ogt-1 UDP-N-acetylglucosamine--peptide N-acetylglucosaminyltransferase in Caenorhabditis elegans

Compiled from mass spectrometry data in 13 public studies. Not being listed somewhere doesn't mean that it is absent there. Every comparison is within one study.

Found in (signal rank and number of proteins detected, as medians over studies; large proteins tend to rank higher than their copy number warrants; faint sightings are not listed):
* embryo  no. 900 of 1900 (1 study)
* whole animal  no. 2400 of 5500 (2 studies, 1600 to 3300)
* dauer larva  no. 1900 of 3100 (1 study)
* young adult  no. 2600 of 5200 (2 studies, 2300 to 2900)
* whole organism  no. 2700 of 4900 (2 studies, 2600 to 2800)
* L4 larva  no. 3400 of 6000 (1 study)

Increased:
* insoluble protein aggregates from Caenorhabditis elegans; day 6 vs day 0, wild type: 1.7-fold (n=3)
* whole Caenorhabditis elegans worms; ufd-3 mutant vs wild type: 1.9-fold (n=3)
* insoluble fraction of lysate from non-synchronized hsp-17 deletion Caenorhabditis elegans heated at 37 °C; added Sip1 vs no added chaperone: 2-fold (n=4)
* whole adult Caenorhabditis elegans worms fed E. coli HT115; tif-1A RNAi vs control RNAi at adult day 12: 7.9-fold (n=5)

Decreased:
* soluble fraction of lysate from non-synchronized hsp-17 deletion Caenorhabditis elegans heated at 37 °C; added Hsp17 vs no added chaperone: 2-fold (n=4)
* soluble fraction of lysate from non-synchronized hsp-17 deletion Caenorhabditis elegans heated at 37 °C; added Sip1 vs no added chaperone: 9.7-fold (n=4)
* whole adult Caenorhabditis elegans worms fed E. coli HT115; adult day 12 vs adult day 2, both control RNAi: 4.1-fold (n=5)

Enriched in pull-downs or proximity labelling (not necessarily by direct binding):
* streptavidin pull-downs of biotinylated proteins from whole Caenorhabditis elegans animals; DAF-16::TurboID pull-down in daf-2(e1370) vs control line pull-down: 30-fold (n=3)
* antiserum co-immunoprecipitations from lysate of mixed-stage Caenorhabditis elegans worms; Sip1 pull-down vs pre-immune serum control, at 20 °C: 3-fold (n=3)
* antiserum co-immunoprecipitations from lysate of mixed-stage Caenorhabditis elegans worms; Hsp16.2 pull-down vs pre-immune serum control, at 20 °C: 3.5-fold (n=3)
* antiserum co-immunoprecipitations from lysate of mixed-stage Caenorhabditis elegans worms; Hsp16.2 pull-down vs pre-immune serum control, at 37 °C: 2.8-fold (n=3)